Title: PF3D7_0611400 SWIB/MDM2 domain-containing protein, Plasmodium falciparum [C6KSV9]

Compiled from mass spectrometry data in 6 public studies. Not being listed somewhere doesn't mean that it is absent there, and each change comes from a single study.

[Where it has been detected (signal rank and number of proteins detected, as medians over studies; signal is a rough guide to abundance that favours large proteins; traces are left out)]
- cultured cells — #880 of 3800 (2 studies, 790 to 970)
- asexual blood stage (Plasmodium falciparum with Homo sapiens) — #1300 of 5900 (1 study)
- gametocytes — #1500 of 4300 (1 study)
- cultured cells (Plasmodium falciparum with Homo sapiens) — #1200 of 2500 (1 study)
- stage V gametocytes — #1500 of 2300 (1 study)

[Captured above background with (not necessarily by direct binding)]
- GFP-trap pull-downs from nuclear extract of mixed-stage asexual Plasmodium falciparum 3D7 parasites; PF3D7_0306100-GFP pull-down vs control beads: 96x (n=4)
- GFP-trap pull-downs from nuclear extract of mixed-stage asexual Plasmodium falciparum 3D7 parasites; PF3D7_1225200-GFP pull-down vs control beads: 18x (n=4)
- GFP-trap pull-downs from nuclear extract of mixed-stage asexual Plasmodium falciparum 3D7 parasites; PF3D7_1451200-GFP pull-down vs control beads: 3.6x (n=4)
- anti-HA pull-downs from nuclear extract of mixed-stage asexual Plasmodium falciparum 3D7 parasites; BDP2-HA pull-down vs control beads: 5.9x (n=4)
- histone H2B.Z tail peptide pull-downs from nuclear extract of mixed-stage asexual Plasmodium falciparum 3D7 parasites; H2B.Z K3/8/13/14/18-acetylated peptide vs unmodified peptide: 3.8x (n=6)